Title: Gm9774 – Predicted pseudogene 9774 in Mus musculus

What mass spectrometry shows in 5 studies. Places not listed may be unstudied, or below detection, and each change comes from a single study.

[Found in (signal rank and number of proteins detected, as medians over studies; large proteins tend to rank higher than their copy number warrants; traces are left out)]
reticulocytes  rank 620 of 2000 (1 study)
KPK cells  rank 1000 of 3700 (1 study)
KP-1 cells  rank 1400 of 3600 (1 study)
naive CD4+ T cells  rank 1600 of 3100 (1 study)
olfactory bulb  rank 1600 of 2800 (1 study)

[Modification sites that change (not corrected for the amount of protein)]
T217 phosphorylation (A0A0A6YVU8): quiescent primary lung fibroblasts from mice, grown to confluence in culture | 32 °C vs 37 °C, both in 350 mOsm/l medium | 1.7-fold lower (n=2)